**CELE_F54E12.2 (Transcription termination factor 2), Caenorhabditis elegans**

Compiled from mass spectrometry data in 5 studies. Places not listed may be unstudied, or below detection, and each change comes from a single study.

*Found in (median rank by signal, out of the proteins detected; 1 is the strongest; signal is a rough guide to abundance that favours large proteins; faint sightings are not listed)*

* young adult [no. 2300 of 5400 (1 study)]
* whole animal [no. 3300 of 5500 (2 studies, 2800 to 3800)]

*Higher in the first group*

* day 6 vs day 0, wild type, in insoluble protein aggregates from Caenorhabditis elegans: 1.6-fold (n=3)
* cisplatin (300 ug/ml, 6 h) vs untreated, in 1-day-old adult Caenorhabditis elegans wild-type worms: 1.4-fold (n=4)

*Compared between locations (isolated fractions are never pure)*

* gonad vs intestine, tissue pooled from five worms, in Caenorhabditis elegans: quantified only in gonad, 5 worms (n=4)